amls – UBX domain-containing protein 6, Drosophila melanogaster

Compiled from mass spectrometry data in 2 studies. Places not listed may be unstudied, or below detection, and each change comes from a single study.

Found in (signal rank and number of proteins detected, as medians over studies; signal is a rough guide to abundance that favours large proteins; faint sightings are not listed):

• testis — no. 1000 of 5700 (1 study)

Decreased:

• heterozygous atg2 mutation vs mtDNA mutator alone — whole third instar Drosophila melanogaster larvae — 1.6-fold (n=4)
• heterozygous dilp1 mutation vs mtDNA mutator alone — whole third instar Drosophila melanogaster larvae — 1.9-fold (n=4)